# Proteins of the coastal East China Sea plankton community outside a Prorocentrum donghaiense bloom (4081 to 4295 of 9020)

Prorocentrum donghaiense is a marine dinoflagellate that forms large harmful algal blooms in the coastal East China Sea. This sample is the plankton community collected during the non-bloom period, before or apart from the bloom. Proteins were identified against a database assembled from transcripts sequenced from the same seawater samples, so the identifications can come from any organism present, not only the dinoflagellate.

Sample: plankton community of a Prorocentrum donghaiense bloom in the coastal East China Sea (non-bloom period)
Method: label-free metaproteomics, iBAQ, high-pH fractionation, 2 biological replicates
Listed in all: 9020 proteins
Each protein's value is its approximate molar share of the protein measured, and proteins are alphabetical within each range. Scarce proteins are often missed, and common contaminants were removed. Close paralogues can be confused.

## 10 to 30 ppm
{"gene_or_accession": "CL10697.Contig2_All", "name": "1-215 58 702 predicted protein", "matched_species": "Hordeum vulgare"}
{"gene_or_accession": "CL11783.Contig2_All", "name": "1-497 211 1701 hypothetical protein CHLNCDRAFT_142094", "matched_species": "Chlorella variabilis"}
{"gene_or_accession": "CL12479.Contig4_All", "name": "1-133 1 399 predicted protein", "matched_species": "Phaeodactylum tricornutum"}
{"gene_or_accession": "CL12700.Contig2_All", "name": "1-872 54 2669 predicted protein", "matched_species": "Hordeum vulgare"}
{"gene_or_accession": "CL1273.Contig4_All", "name": "1-2770 1024 9333 vitamin B12 dependent methionine synthase", "matched_species": "Volvox carteri"}
{"gene_or_accession": "CL12777.Contig5_All", "name": "1-423 107 1375 Apm1, medium subunit of the adaptin 1 complex", "matched_species": "Emiliania huxleyi"}
{"gene_or_accession": "CL13850.Contig1_All", "name": "1-276 105 932 hypothetical protein PPTG_11356", "matched_species": "Phytophthora parasitica"}
{"gene_or_accession": "CL1386.Contig1_All", "name": "1-76 67 294 hypothetical protein THAOC_09450", "matched_species": "Thalassiosira oceanica"}
{"gene_or_accession": "CL13997.Contig12_All", "name": "1-802 81 2486 NAD(P) transhydrogenase", "matched_species": "Chondrus crispus"}
{"gene_or_accession": "CL14434.Contig1_All", "name": "", "matched_species": ""}
{"gene_or_accession": "CL14539.Contig3_All", "name": "1-290 85 954 hypothetical protein THAOC_30677", "matched_species": "Thalassiosira oceanica"}
{"gene_or_accession": "CL15012.Contig1_All", "name": "1-268 22 825 hypothetical protein GUITHDRAFT_164016, partial", "matched_species": "Guillardia theta"}
{"gene_or_accession": "CL1521.Contig18_All", "name": "1-376 43 1170 predicted protein", "matched_species": "Hordeum vulgare"}
{"gene_or_accession": "CL17177.Contig1_All", "name": "", "matched_species": ""}
{"gene_or_accession": "CL1789.Contig3_All", "name": "", "matched_species": ""}
{"gene_or_accession": "CL18323.Contig4_All", "name": "1-364 7 1098 hypothetical protein EMIHUDRAFT_436495", "matched_species": "Emiliania huxleyi"}
{"gene_or_accession": "CL18700.Contig3_All", "name": "1-400 192 1391 dihydrolipoyllysine-residue succinyltransferase", "matched_species": "Micromonas sp. RCC299"}
{"gene_or_accession": "CL18767.Contig2_All", "name": "1-416 84 1331 hypothetical protein SORBIDRAFT_01g050020", "matched_species": "Sorghum bicolor"}
{"gene_or_accession": "CL19.Contig1_All", "name": "1-182 52 597 poly(A) binding protein RB47", "matched_species": "Chlamydomonas reinhardtii"}
{"gene_or_accession": "CL20146.Contig2_All", "name": "1-316 77 1024 peptide methionine sulfoxide reductase", "matched_species": "Chondrus crispus"}
{"gene_or_accession": "CL2056.Contig7_All", "name": "1-86 9 266 hypothetical protein EMIHUDRAFT_97115", "matched_species": "Emiliania huxleyi"}
{"gene_or_accession": "CL21179.Contig2_All", "name": "1-311 1427 2359 solanesyl diphosphate synthase", "matched_species": "Chlamydomonas reinhardtii"}
{"gene_or_accession": "CL21981.Contig1_All", "name": "1-235 70 774 14-3-3 protein", "matched_species": "Heterocapsa rotundata"}
{"gene_or_accession": "CL22121.Contig2_All", "name": "1-209 87 713 hypothetical protein EMIHUDRAFT_232687", "matched_species": "Emiliania huxleyi"}
{"gene_or_accession": "CL23488.Contig3_All", "name": "1-454 129 1490 hypothetical protein M569_00498, partial", "matched_species": "Genlisea aurea"}
{"gene_or_accession": "CL2353.Contig2_All", "name": "1-183 66 614 ribosomal protein L17", "matched_species": "Amphidinium carterae"}
{"gene_or_accession": "CL2446.Contig2_All", "name": "1-202 106 711 predicted protein", "matched_species": "Thalassiosira pseudonana"}
{"gene_or_accession": "CL2467.Contig3_All", "name": "1-252 34 789 nucleoredoxin", "matched_species": "Amphidinium carterae"}
{"gene_or_accession": "CL24752.Contig2_All", "name": "1-247 321 1061 hypothetical protein AURANDRAFT_58809", "matched_species": "Aureococcus anophagefferens"}
{"gene_or_accession": "CL2567.Contig13_All", "name": "1-704 19 2130 predicted protein", "matched_species": "Micromonas sp. RCC299"}
{"gene_or_accession": "CL271.Contig10_All", "name": "1-259 73 849 hypothetical protein AURANDRAFT_5527, partial", "matched_species": "Aureococcus anophagefferens"}
{"gene_or_accession": "CL271.Contig4_All", "name": "1-209 3 629 PREDICTED: 60S ribosomal protein L7a-2-like", "matched_species": "Brassica rapa"}
{"gene_or_accession": "CL28296.Contig2_All", "name": "1-598 99 1892 unnamed product", "matched_species": "Ostreococcus tauri"}
{"gene_or_accession": "CL29255.Contig3_All", "name": "Peridinin-chlorophyll a-binding protein 2, chloroplastic", "matched_species": "Amphidinium carterae"}
{"gene_or_accession": "CL30512.Contig2_All", "name": "1-463 337 1725 predicted protein", "matched_species": "Micromonas sp. RCC299"}
{"gene_or_accession": "CL32432.Contig3_All", "name": "1-690 123 2192 hypothetical protein OsI_17386", "matched_species": "Oryza sativa"}
{"gene_or_accession": "CL32519.Contig2_All", "name": "1-238 43 756 hypothetical protein THAOC_01110", "matched_species": "Thalassiosira oceanica"}
{"gene_or_accession": "CL32613.Contig3_All", "name": "1-209 133 759 hypothetical protein EMIHUDRAFT_123885, partial", "matched_species": "Emiliania huxleyi"}
{"gene_or_accession": "CL33463.Contig2_All", "name": "", "matched_species": ""}
{"gene_or_accession": "CL33693.Contig2_All", "name": "1-189 44 610 ribosomal protein S7", "matched_species": "Amphidinium carterae"}
{"gene_or_accession": "CL33786.Contig3_All", "name": "1-126 7 384 coatomer protein subunit delta", "matched_species": "Thalassiosira pseudonana"}
{"gene_or_accession": "CL33842.Contig1_All", "name": "1-138 119 532 unknown", "matched_species": "Picea sitchensis"}
{"gene_or_accession": "CL33901.Contig2_All", "name": "1-470 672 2081 hypothetical protein GUITHDRAFT_156049", "matched_species": "Guillardia theta"}
{"gene_or_accession": "CL35511.Contig1_All", "name": "1-331 25 1017 5-formyltetrahydrofolate cycloligase", "matched_species": "Volvox carteri"}
{"gene_or_accession": "CL35886.Contig1_All", "name": "1-721 4 2166 hypothetical protein AURANDRAFT_71849", "matched_species": "Aureococcus anophagefferens"}
{"gene_or_accession": "CL35973.Contig1_All", "name": "1-301 37 939 photosystem II manganese-stabilizing polypeptide", "matched_species": "Micromonas sp. RCC299"}
{"gene_or_accession": "CL36348.Contig1_All", "name": "1-459 58 1434 plastid protein NAP50", "matched_species": "Alexandrium affine"}
{"gene_or_accession": "CL36381.Contig2_All", "name": "1-235 127 831 unnamed protein product", "matched_species": "Chondrus crispus"}
{"gene_or_accession": "CL37300.Contig1_All", "name": "1-408 60 1283 PREDICTED: UBX domain-containing protein 2", "matched_species": "Musa acuminata"}
{"gene_or_accession": "CL378.Contig1_All", "name": "1-471 97 1509 Fumarate hydratase (Fumarase)", "matched_species": "Ectocarpus siliculosus"}
{"gene_or_accession": "CL38142.Contig6_All", "name": "1-212 625 1260 unknown protein", "matched_species": "Bathycoccus prasinos"}
{"gene_or_accession": "CL3820.Contig2_All", "name": "1-364 217 1308 hypothetical protein GUITHDRAFT_114893", "matched_species": "Guillardia theta"}
{"gene_or_accession": "CL3953.Contig2_All", "name": "1-457 71 1441 hypothetical protein EMIHUDRAFT_434541", "matched_species": "Emiliania huxleyi"}
{"gene_or_accession": "CL41612.Contig1_All", "name": "1-139 1 417 predicted protein", "matched_species": "Thalassiosira pseudonana"}
{"gene_or_accession": "CL41801.Contig2_All", "name": "1-118 145 498 proteasome maturation factor ump1 family protein", "matched_species": "Nannochloropsis gaditana"}
{"gene_or_accession": "CL42692.Contig2_All", "name": "1-212 7 642 Cytochrome f", "matched_species": "Euglena gracilis"}
{"gene_or_accession": "CL43321.Contig1_All", "name": "1-154 5 466 PREDICTED: probable monodehydroascorbate reductase, cytoplasmic isoform 2", "matched_species": "Glycine max"}
{"gene_or_accession": "CL45359.Contig1_All", "name": "1-698 46 2139 hypothetical protein MIMGU_mgv1a000117mg", "matched_species": "Erythranthe guttata"}
{"gene_or_accession": "CL4549.Contig1_All", "name": "1-318 163 1116 hypothetical protein AURANDRAFT_12585, partial", "matched_species": "Aureococcus anophagefferens"}
{"gene_or_accession": "CL4572.Contig7_All", "name": "1-220 88 747 hypothetical protein MIMGU_mgv1a012628mg", "matched_species": "Erythranthe guttata"}
{"gene_or_accession": "CL46524.Contig1_All", "name": "1-242 128 853 unnamed protein product", "matched_species": "Blastocystis hominis"}
{"gene_or_accession": "CL47675.Contig4_All", "name": "1-173 135 653 hypothetical protein SPRG_09611", "matched_species": "Saprolegnia parasitica"}
{"gene_or_accession": "CL48674.Contig2_All", "name": "1-235 2 706 predicted protein", "matched_species": "Physcomitrella patens"}
{"gene_or_accession": "CL48767.Contig1_All", "name": "1-444 12 1343 unnamed protein product", "matched_species": "Blastocystis hominis"}
{"gene_or_accession": "CL48917.Contig2_All", "name": "1-224 18 689 hypothetical protein THAOC_28255", "matched_species": "Thalassiosira oceanica"}
{"gene_or_accession": "CL50481.Contig1_All", "name": "1-96 115 402 histone-like protein", "matched_species": "Noctiluca scintillans"}
{"gene_or_accession": "CL51889.Contig1_All", "name": "1-420 157 1416 unnamed protein product", "matched_species": "Blastocystis hominis"}
{"gene_or_accession": "CL52064.Contig1_All", "name": "1-188 301 864 predicted protein", "matched_species": "Ostreococcus lucimarinus"}
{"gene_or_accession": "CL5356.Contig1_All", "name": "1-556 1 1668 hypothetical protein THAOC_06345", "matched_species": "Thalassiosira oceanica"}
{"gene_or_accession": "CL53593.Contig2_All", "name": "1-139 99 515 hypothetical protein THAOC_17781", "matched_species": "Thalassiosira oceanica"}
{"gene_or_accession": "CL53893.Contig2_All", "name": "1-126 38 415 photosystem I subunit X, chloroplast precursor", "matched_species": "Micromonas pusilla"}
{"gene_or_accession": "CL55359.Contig1_All", "name": "1-195 33 617 hypothetical protein EMIHUDRAFT_241129, partial", "matched_species": "Emiliania huxleyi"}
{"gene_or_accession": "CL55751.Contig1_All", "name": "1-280 14 853 hypothetical protein THAOC_03411", "matched_species": "Thalassiosira oceanica"}
{"gene_or_accession": "CL56750.Contig2_All", "name": "1-342 2141 3166 hypothetical protein EMIHUDRAFT_253292, partial", "matched_species": "Emiliania huxleyi"}
{"gene_or_accession": "CL56933.Contig2_All", "name": "1-484 215 1666 PREDICTED: synaptonemal complex protein 1", "matched_species": "Pyrus x"}
{"gene_or_accession": "CL57756.Contig1_All", "name": "1-164 84 575 hypothetical protein GUITHDRAFT_164389", "matched_species": "Guillardia theta"}
{"gene_or_accession": "CL57822.Contig2_All_1", "name": "", "matched_species": ""}
{"gene_or_accession": "CL59967.Contig1_All", "name": "1-162 1 486 PREDICTED: myosin regulatory light chain 2-like, partial", "matched_species": "Phoenix dactylifera"}
{"gene_or_accession": "CL60813.Contig2_All", "name": "1-136 37 444 predicted protein", "matched_species": "Micromonas sp. RCC299"}
{"gene_or_accession": "CL60826.Contig1_All", "name": "1-158 59 532 hypothetical protein EMIHUDRAFT_438269", "matched_species": "Emiliania huxleyi"}
{"gene_or_accession": "CL61177.Contig2_All", "name": "1-725 165 2339 hypothetical protein GUITHDRAFT_78881, partial", "matched_species": "Guillardia theta"}
{"gene_or_accession": "CL62646.Contig1_All", "name": "1-314 125 1066 cAMPdependent protein kinase catalytic subunit putat", "matched_species": "Albugo laibachii"}
{"gene_or_accession": "CL63341.Contig1_All", "name": "1-452 114 1469 cellulase", "matched_species": "Lingulodinium polyedrum"}
{"gene_or_accession": "CL64580.Contig4_All", "name": "1-166 76 573 60S ribosomal protein, partial", "matched_species": "Prorocentrum minimum"}
{"gene_or_accession": "CL64726.Contig2_All", "name": "1-157 118 588 hypothetical protein H310_05032", "matched_species": "Aphanomyces invadans"}
{"gene_or_accession": "CL66003.Contig2_All", "name": "1-289 21 887 hypothetical protein EMIHUDRAFT_204773", "matched_species": "Emiliania huxleyi"}
{"gene_or_accession": "CL66204.Contig2_All", "name": "1-142 509 934 unknown", "matched_species": "Prorocentrum minimum"}
{"gene_or_accession": "CL66396.Contig2_All", "name": "1-366 28 1125 predicted protein", "matched_species": "Ostreococcus lucimarinus"}
{"gene_or_accession": "CL6649.Contig2_All", "name": "1-993 106 3084 PREDICTED: coatomer subunit beta-1-like", "matched_species": "Solanum lycopersicum"}
{"gene_or_accession": "CL66553.Contig3_All", "name": "1-88 81 344 acidic ribosomal protein, partial", "matched_species": "Prorocentrum minimum"}
{"gene_or_accession": "CL66728.Contig2_All", "name": "", "matched_species": ""}
{"gene_or_accession": "CL67517.Contig2_All", "name": "1-269 79 885 prohibitin", "matched_species": "Volvox carteri"}
{"gene_or_accession": "CL67811.Contig1_All", "name": "1-484 148 1599 hypothetical protein GUITHDRAFT_145328", "matched_species": "Guillardia theta"}
{"gene_or_accession": "CL6794.Contig2_All", "name": "1-203 23 631 hypothetical protein THAOC_08587", "matched_species": "Thalassiosira oceanica"}
{"gene_or_accession": "CL7516.Contig4_All", "name": "1-616 2473 4320 predicted protein", "matched_species": "Bathycoccus prasinos"}
{"gene_or_accession": "CL7593.Contig5_All", "name": "1-198 80 673 hypothetical protein CISIN_1g026764mg", "matched_species": "Citrus sinensis"}
{"gene_or_accession": "CL7663.Contig5_All", "name": "", "matched_species": ""}
{"gene_or_accession": "CL8328.Contig3_All", "name": "1-666 198 2195 putative plastid 1-deoxy-D-xylulose 5-phosphate synthase precursor", "matched_species": "Pyropia yezoensis"}
{"gene_or_accession": "CL8411.Contig1_All", "name": "1-518 71 1624 delta-cop", "matched_species": "Chlamydomonas reinhardtii"}
{"gene_or_accession": "CL8934.Contig2_All", "name": "1-390 55 1224 hypothetical protein THAOC_20249", "matched_species": "Thalassiosira oceanica"}
{"gene_or_accession": "CL8945.Contig2_All", "name": "1-167 3 503 hypothetical protein THAOC_02625", "matched_species": "Thalassiosira oceanica"}
{"gene_or_accession": "CL9542.Contig2_All", "name": "1-748 69 2312 hypothetical protein AURANDRAFT_52007", "matched_species": "Aureococcus anophagefferens"}
{"gene_or_accession": "CL9966.Contig1_All", "name": "1-218 25 678 predicted protein", "matched_species": "Micromonas sp. RCC299"}
{"gene_or_accession": "CP1", "name": "1-321 192 1154 Cysteine protease 1", "matched_species": "Oryza sativa"}
{"gene_or_accession": "EIF5A4", "name": "1-144 121 552 Eukaryotic translation initiation factor 5A-4", "matched_species": "Solanum tuberosum"}
{"gene_or_accession": "Unigene100452_All", "name": "1-360 40 1119 oxidoreductase family protein", "matched_species": "Populus trichocarpa"}
{"gene_or_accession": "Unigene101104_All", "name": "1-305 308 1222 unnamed protein product", "matched_species": "Blastocystis hominis"}
{"gene_or_accession": "Unigene101472_All", "name": "1-190 387 956 hypothetical protein EMIHUDRAFT_57144, partial", "matched_species": "Emiliania huxleyi"}
{"gene_or_accession": "Unigene101490_All", "name": "1-332 79 1074 gdp-d-mannose 4,6-dehydratase", "matched_species": "Ectocarpus siliculosus"}
{"gene_or_accession": "Unigene102180_All", "name": "", "matched_species": ""}
{"gene_or_accession": "Unigene103307_All", "name": "", "matched_species": ""}
{"gene_or_accession": "Unigene103884_All", "name": "1-342 2 1027 conserved unknown protein", "matched_species": "Ectocarpus siliculosus"}
{"gene_or_accession": "Unigene103943_All", "name": "1-307 174 1094 hypothetical protein THAOC_01111", "matched_species": "Thalassiosira oceanica"}
{"gene_or_accession": "Unigene104314_All", "name": "1-225 154 828 predicted protein", "matched_species": "Chlamydomonas reinhardtii"}
{"gene_or_accession": "Unigene10793_All", "name": "", "matched_species": ""}
{"gene_or_accession": "Unigene110121_All", "name": "1-157 1 471 hypothetical protein SELMODRAFT_5387, partial", "matched_species": "Selaginella moellendorffii"}
{"gene_or_accession": "Unigene110862_All", "name": "1-390 34 1203 chloroplast phosphoribulokinase precursor", "matched_species": "Heterosigma akashiwo"}
{"gene_or_accession": "Unigene111584_All", "name": "1-359 87 1163 unnamed protein product", "matched_species": "Blastocystis hominis"}
{"gene_or_accession": "Unigene117639_All", "name": "1-472 50 1465 PREDICTED: heterogeneous nuclear ribonucleoprotein U-like protein 1", "matched_species": "Nicotiana sylvestris"}
{"gene_or_accession": "Unigene117803_All", "name": "1-134 1 402 putative plastid light harvesting protein isoform 11", "matched_species": "Aureococcus anophagefferens"}
{"gene_or_accession": "Unigene121632_All", "name": "1-183 151 699 hypothetical protein AURANDRAFT_28813", "matched_species": "Aureococcus anophagefferens"}
{"gene_or_accession": "Unigene122764_All", "name": "1-235 105 809 hypothetical protein EMIHUDRAFT_224376", "matched_species": "Emiliania huxleyi"}
{"gene_or_accession": "Unigene122791_All", "name": "1-201 311 913 predicted protein", "matched_species": "Bathycoccus prasinos"}
{"gene_or_accession": "Unigene122853_All", "name": "", "matched_species": ""}
{"gene_or_accession": "Unigene122916_All", "name": "1-255 76 840 hypothetical protein AURANDRAFT_70915", "matched_species": "Aureococcus anophagefferens"}
{"gene_or_accession": "Unigene123470_All", "name": "1-407 87 1307 glyceraldehyde-3-phosphate dehydrogenase", "matched_species": "Lepidodinium chlorophorum"}
{"gene_or_accession": "Unigene123851_All", "name": "", "matched_species": ""}
{"gene_or_accession": "Unigene124325_All", "name": "", "matched_species": ""}
{"gene_or_accession": "Unigene126753_All", "name": "1-273 48 866 PREDICTED: 40S ribosomal protein SA-like", "matched_species": "Brachypodium distachyon"}
{"gene_or_accession": "Unigene12749_All", "name": "1-236 43 750 hypothetical protein AURANDRAFT_71117", "matched_species": "Aureococcus anophagefferens"}
{"gene_or_accession": "Unigene134185_All", "name": "1-336 35 1042 hypothetical protein AURANDRAFT_37636", "matched_species": "Aureococcus anophagefferens"}
{"gene_or_accession": "Unigene138770_All", "name": "1-652 197 2152 adenosinetriphosphatase", "matched_species": "Saprolegnia diclina"}
{"gene_or_accession": "Unigene141563_All", "name": "1-96 141 428 predicted protein", "matched_species": "Hordeum vulgare"}
{"gene_or_accession": "Unigene141696_All", "name": "1-703 3 2111 hypothetical protein AURANDRAFT_37153", "matched_species": "Aureococcus anophagefferens"}
{"gene_or_accession": "Unigene141837_All", "name": "1-136 130 537 PREDICTED: glycine-rich RNA-binding protein 3, mitochondrial-like", "matched_species": "Cicer arietinum"}
{"gene_or_accession": "Unigene142427_All", "name": "1-219 192 848 conserved unknown protein", "matched_species": "Ectocarpus siliculosus"}
{"gene_or_accession": "Unigene143477_All", "name": "", "matched_species": "Oryza sativa"}
{"gene_or_accession": "Unigene148138_All", "name": "1-237 117 827 heat shock protein 60", "matched_species": "Emiliania huxleyi"}
{"gene_or_accession": "Unigene156604_All", "name": "1-348 432 1475 hypothetical protein VOLCADRAFT_107727", "matched_species": "Volvox carteri"}
{"gene_or_accession": "Unigene156706_All", "name": "1-509 441 1967 mitochondrial succinate dehydrogenase flavoprotein-like protein 1, partial", "matched_species": "Karlodinium veneficum"}
{"gene_or_accession": "Unigene159544_All", "name": "1-446 75 1412 hypothetical protein L917_13223", "matched_species": "Phytophthora parasitica"}
{"gene_or_accession": "Unigene160625_All", "name": "1-138 73 486 signal peptidase I", "matched_species": "Saprolegnia parasitica"}
{"gene_or_accession": "Unigene160909_All", "name": "1-127 29 409 hypothetical protein THAOC_31425", "matched_species": "Thalassiosira oceanica"}
{"gene_or_accession": "Unigene163102_All", "name": "1-205 47 661 hypothetical protein AMTR_s00111p00086580", "matched_species": "Amborella trichopoda"}
{"gene_or_accession": "Unigene165734_All", "name": "1-445 83 1417 calcium-dependent protein kinase 1", "matched_species": "Populus trichocarpa"}
{"gene_or_accession": "Unigene17314_All", "name": "", "matched_species": "Oryza sativa"}
{"gene_or_accession": "Unigene173636_All", "name": "1-357 97 1167 ATP synthase gamma chain", "matched_species": "Ectocarpus siliculosus"}
{"gene_or_accession": "Unigene175689_All", "name": "1-175 2 526 methionine adenosyltransferase, partial", "matched_species": "Eutreptiella gymnastica"}
{"gene_or_accession": "Unigene176970_All", "name": "1-239 409 1125 predicted protein", "matched_species": "Micromonas sp. RCC299"}
{"gene_or_accession": "Unigene177348_All", "name": "1-1378 936 5069 hypothetical protein EMIHUDRAFT_462184", "matched_species": "Emiliania huxleyi"}
{"gene_or_accession": "Unigene178307_All", "name": "1-252 1310 2065 predicted protein", "matched_species": "Physcomitrella patens"}
{"gene_or_accession": "Unigene178855_All", "name": "1-439 123 1439 hypothetical protein GUITHDRAFT_95862", "matched_species": "Guillardia theta"}
{"gene_or_accession": "Unigene179056_All", "name": "", "matched_species": ""}
{"gene_or_accession": "Unigene179843_All", "name": "1-155 79 543 hypothetical protein CISIN_1g031693mg", "matched_species": "Citrus sinensis"}
{"gene_or_accession": "Unigene182041_All", "name": "1-221 72 734 predicted protein", "matched_species": "Micromonas pusilla"}
{"gene_or_accession": "Unigene185188_All", "name": "1-252 101 856 methionine sulfoxide reductase", "matched_species": "Emiliania huxleyi"}
{"gene_or_accession": "Unigene186134_All", "name": "1-158 15 488 unnamed protein product", "matched_species": "Albugo candida"}
{"gene_or_accession": "Unigene23138_All", "name": "1-336 5 1012 hypothetical protein EMIHUDRAFT_252078", "matched_species": "Emiliania huxleyi"}
{"gene_or_accession": "Unigene242185_All", "name": "1-142 4 429 chloroplast psbU", "matched_species": "Pavlova lutheri"}
{"gene_or_accession": "Unigene24946_All", "name": "1-288 1190 2053 unnamed protein product", "matched_species": "Albugo candida"}
{"gene_or_accession": "Unigene25067_All", "name": "1-129 154 540 unknown", "matched_species": "Prorocentrum minimum"}
{"gene_or_accession": "Unigene259939_All", "name": "", "matched_species": ""}
{"gene_or_accession": "Unigene289627_All", "name": "1-208 50 673 predicted protein", "matched_species": "Hordeum vulgare"}
{"gene_or_accession": "Unigene2951_All", "name": "1-414 74 1315 predicted protein", "matched_species": "Micromonas sp. RCC299"}
{"gene_or_accession": "Unigene3134_All", "name": "1-405 243 1457 hypothetical protein GUITHDRAFT_80611", "matched_species": "Guillardia theta"}
{"gene_or_accession": "Unigene32618_All", "name": "1-145 30 464 unnamed protein product", "matched_species": "Albugo candida"}
{"gene_or_accession": "Unigene34284_All", "name": "", "matched_species": ""}
{"gene_or_accession": "Unigene362602_All", "name": "", "matched_species": ""}
{"gene_or_accession": "Unigene367223_All", "name": "", "matched_species": "Hemiselmis andersenii"}
{"gene_or_accession": "Unigene379153_All", "name": "1-81 6 248 predicted protein", "matched_species": "Phaeodactylum tricornutum"}
{"gene_or_accession": "Unigene38404_All", "name": "1-166 15 512 hypothetical protein EMIHUDRAFT_443893", "matched_species": "Emiliania huxleyi"}
{"gene_or_accession": "Unigene39383_All", "name": "1-375 14 1138 actin", "matched_species": "Lingulodinium polyedrum"}
{"gene_or_accession": "Unigene403417_All_1", "name": "", "matched_species": ""}
{"gene_or_accession": "Unigene41544_All", "name": "1-190 48 617 hypothetical protein CHLNCDRAFT_22249", "matched_species": "Chlorella variabilis"}
{"gene_or_accession": "Unigene427750_All", "name": "1-122 5 370 ubiquinol-cytochrome-c reductase-like protein", "matched_species": "Thalassiosira pseudonana"}
{"gene_or_accession": "Unigene436063_All", "name": "1-805 32 2446 predicted protein", "matched_species": "Thalassiosira pseudonana"}
{"gene_or_accession": "Unigene43628_All", "name": "1-328 206 1189 predicted protein", "matched_species": "Micromonas pusilla"}
{"gene_or_accession": "Unigene442676_All", "name": "", "matched_species": ""}
{"gene_or_accession": "Unigene44734_All", "name": "1-131 55 447 ribosomal protein S17", "matched_species": "Karlodinium veneficum"}
{"gene_or_accession": "Unigene44983_All", "name": "1-657 38 2008 hypothetical protein EMIHUDRAFT_442092", "matched_species": "Emiliania huxleyi"}
{"gene_or_accession": "Unigene45343_All", "name": "", "matched_species": ""}
{"gene_or_accession": "Unigene45549_All", "name": "1-219 93 749 hypothetical protein F443_22006", "matched_species": "Phytophthora parasitica"}
{"gene_or_accession": "Unigene45879_All", "name": "1-91 394 666 hypothetical protein EMIHUDRAFT_253497", "matched_species": "Emiliania huxleyi"}
{"gene_or_accession": "Unigene46100_All", "name": "1-178 457 990 putative methyltransferase, putative", "matched_species": "Phytophthora infestans"}
{"gene_or_accession": "Unigene46134_All", "name": "1-207 270 890 hypothetical protein EMIHUDRAFT_447797", "matched_species": "Emiliania huxleyi"}
{"gene_or_accession": "Unigene462177_All", "name": "1-309 11 937 conserved unknown protein", "matched_species": "Ectocarpus siliculosus"}
{"gene_or_accession": "Unigene462387_All", "name": "1-88 7 270 RNA-binding protein", "matched_species": "Karlodinium veneficum"}
{"gene_or_accession": "Unigene474970_All", "name": "", "matched_species": ""}
{"gene_or_accession": "Unigene497159_All", "name": "", "matched_species": ""}
{"gene_or_accession": "Unigene51530_All", "name": "1-123 63 431 ribosomal protein L35", "matched_species": "Alexandrium fundyense"}
{"gene_or_accession": "Unigene522611_All", "name": "1-92 3 278 hypothetical protein AURANDRAFT_62356", "matched_species": "Aureococcus anophagefferens"}
{"gene_or_accession": "Unigene531446_All", "name": "1-79 18 254 hypothetical protein PPTG_15525", "matched_species": "Phytophthora parasitica"}
{"gene_or_accession": "Unigene53741_All", "name": "1-260 65 844 predicted protein", "matched_species": "Thalassiosira pseudonana"}
{"gene_or_accession": "Unigene554720_All", "name": "1-488 18 1481 H+-or Na+-translocating f-type, v-type and A-type ATPase superfamily", "matched_species": "Micromonas sp. RCC299"}
{"gene_or_accession": "Unigene59201_All", "name": "1-167 1 501 PREDICTED: ubiquitin-40S ribosomal protein S27a-like", "matched_species": "Eucalyptus grandis"}
{"gene_or_accession": "Unigene60184_All", "name": "1-271 70 882 predicted protein", "matched_species": "Bathycoccus prasinos"}
{"gene_or_accession": "Unigene60185_All", "name": "1-309 4 930 chloroplast photosystem I subunit XI", "matched_species": "Heterocapsa triquetra"}
{"gene_or_accession": "Unigene611303_All", "name": "1-189 3 569 sulfolipid biosynthesis protein", "matched_species": "Thalassiosira pseudonana"}
{"gene_or_accession": "Unigene62168_All", "name": "", "matched_species": ""}
{"gene_or_accession": "Unigene63120_All", "name": "1-205 238 852 hypothetical protein PHYSODRAFT_346711", "matched_species": "Phytophthora sojae"}
{"gene_or_accession": "Unigene64303_All", "name": "1-231 123 815 unknown protein", "matched_species": "Bathycoccus prasinos"}
{"gene_or_accession": "Unigene64836_All", "name": "1-281 62 904 NAD-dependent epimerase/dehydratase", "matched_species": "Chlamydomonas reinhardtii"}
{"gene_or_accession": "Unigene674493_All", "name": "1-365 31 1125 PREDICTED: heterogeneous nuclear ribonucleoprotein U-like protein 1-like isoform X2", "matched_species": "Cicer arietinum"}
{"gene_or_accession": "Unigene691350_All", "name": "1-145 8 442 ribosomal protein L1", "matched_species": "Aphanomyces invadans"}
{"gene_or_accession": "Unigene71551_All", "name": "1-152 17 472 hypothetical protein EMIHUDRAFT_51588, partial", "matched_species": "Emiliania huxleyi"}
{"gene_or_accession": "Unigene74244_All", "name": "", "matched_species": ""}
{"gene_or_accession": "Unigene74275_All", "name": "1-467 137 1537 hypothetical protein GUITHDRAFT_156771", "matched_species": "Guillardia theta"}
{"gene_or_accession": "Unigene79378_All", "name": "1-162 1 486 chloroplast phosphoribulokinase", "matched_species": "Lingulodinium polyedrum"}
{"gene_or_accession": "Unigene79659_All", "name": "1-621 51 1913 unnamed protein product", "matched_species": "Blastocystis hominis"}
{"gene_or_accession": "Unigene80122_All", "name": "1-317 762 1712 hypothetical protein GUITHDRAFT_82418", "matched_species": "Guillardia theta"}
{"gene_or_accession": "Unigene81868_All", "name": "1-186 83 640 protein disulfide-isomerase-like protein EhSep2 precursor", "matched_species": "Karlodinium veneficum"}
{"gene_or_accession": "Unigene88679_All", "name": "1-208 6 629 predicted protein", "matched_species": "Thalassiosira pseudonana"}
{"gene_or_accession": "Unigene9283_All", "name": "1-206 26 643 hypothetical protein THAOC_01961", "matched_species": "Thalassiosira oceanica"}
{"gene_or_accession": "Unigene97677_All", "name": "1-213 399 1037 unknown", "matched_species": "Symbiodinium sp. C3"}
{"gene_or_accession": "Unigene97984_All", "name": "1-238 181 894 hypothetical protein EMIHUDRAFT_108051", "matched_species": "Emiliania huxleyi"}